# Hippocampal proteome of 18-month-old versus 3-month-old wild-type mice

Hippocampi were dissected from wild-type (non-transgenic) mice at 3 and 18 months of age after perfusion with cold saline, and their proteins were compared by isobaric-tag quantification. The study is about brain aging and the role of the unfolded protein response, in which the ER stress sensor IRE1 splices XBP1 mRNA to make the active transcription factor XBP1s.

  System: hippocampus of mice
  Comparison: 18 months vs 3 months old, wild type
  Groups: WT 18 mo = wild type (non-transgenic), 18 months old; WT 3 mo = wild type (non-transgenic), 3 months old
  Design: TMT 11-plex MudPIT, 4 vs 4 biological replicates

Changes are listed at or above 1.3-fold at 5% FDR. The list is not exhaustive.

Of 2407 proteins tested, 5 were higher and 5 lower in “WT 18 mo” than in “WT 3 mo”.

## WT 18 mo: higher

| Gene | Accession | Protein | Fold | Same direction in |
| --- | --- | --- | --- | --- |
| Hapln2 | Q9ESM3 | Hyaluronan and proteoglycan link protein 2 | 2.3-fold | 4/4 |
| Adcy1 | O88444 | Adenylate cyclase type 1 | 1.5-fold | 3/3 |
| Synpo | Q8CC35 | Synaptopodin | 1.4-fold | 4/4 |
| Dlgap3 | Q6PFD5 | Disks large-associated protein 3 | 1.4-fold | 4/4 |
| Elavl4 | Q61701 | ELAV-like protein 4 | 1.3-fold | 4/4 |

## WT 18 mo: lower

| Gene name | Protein id | Name | Fold | Same direction in |
| --- | --- | --- | --- | --- |
| Pvalb | P32848 | Parvalbumin alpha | 3.9-fold | 3/3 |
| Eno2 | P17183 | Gamma-enolase | 2-fold | 4/4 |
| Nudt3 | Q9JI46 | Diphosphoinositol polyphosphate phosphohydrolase 1 | 1.6-fold | 4/4 |
| Eno1 | P17182 | Alpha-enolase | 1.6-fold | 4/4 |
| Ppid | Q9CR16 | Peptidyl-prolyl cis-trans isomerase D | 1.3-fold | 4/4 |

Among the proteins lower in older animals are parvalbumin, a calcium buffer of fast-spiking inhibitory interneurons, and the glycolytic enzymes gamma-enolase and alpha-enolase. The link protein Hapln2, part of the perineuronal and nodal extracellular matrix, is higher in older animals.